# Oryctolagus cuniculus RPL18A Large ribosomal subunit protein eL20

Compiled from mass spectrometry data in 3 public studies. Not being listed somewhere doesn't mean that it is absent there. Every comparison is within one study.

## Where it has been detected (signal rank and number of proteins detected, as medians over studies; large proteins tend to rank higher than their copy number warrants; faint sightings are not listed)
liver (Oryctolagus cuniculus with Rabbit haemorrhagic disease virus)	no. 270 of 1200 (1 study)
liver	no. 440 of 1100 (1 study)
heart left ventricle	no. 1000 of 4300 (1 study)

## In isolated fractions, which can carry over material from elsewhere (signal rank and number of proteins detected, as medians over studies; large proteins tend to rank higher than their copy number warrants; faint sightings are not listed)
brain, extracellular vesicles	no. 410 of 1600 (1 study)